# Acadm (Medium-chain specific acyl-CoA dehydrogenase mitochondrial) in Mesocricetus auratus [A0A1U8CGI4]

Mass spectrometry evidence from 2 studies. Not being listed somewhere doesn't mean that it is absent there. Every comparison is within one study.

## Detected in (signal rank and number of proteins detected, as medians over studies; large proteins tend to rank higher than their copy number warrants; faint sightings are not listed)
* BHK-21 cells | rank 880 of 7000 (1 study)
* inferior colliculus | rank 1300 of 5000 (1 study)

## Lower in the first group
* hamster BHK-21 fibroblast cells; 4 °C cold exposure vs 37 °C: 1.6x (n=4)